Mycobacterium tuberculosis ppsD, Phenolphthiocerol/phthiocerol polyketide synthase subunit D

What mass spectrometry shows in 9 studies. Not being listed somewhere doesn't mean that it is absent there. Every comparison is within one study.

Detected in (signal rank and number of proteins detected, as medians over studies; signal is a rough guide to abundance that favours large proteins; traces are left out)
  cultured cells — no. 630 of 2000 (8 studies, middle half 410 to 820)

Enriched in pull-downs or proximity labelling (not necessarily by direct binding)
  TB15.3 pull-down vs FLAG control — anti-FLAG pull-downs from Mycobacterium tuberculosis H37Rv — 19× (n=3)
  mutant TB15.3 pull-down vs FLAG control — anti-FLAG pull-downs from Mycobacterium tuberculosis H37Rv — 7.1× (n=3)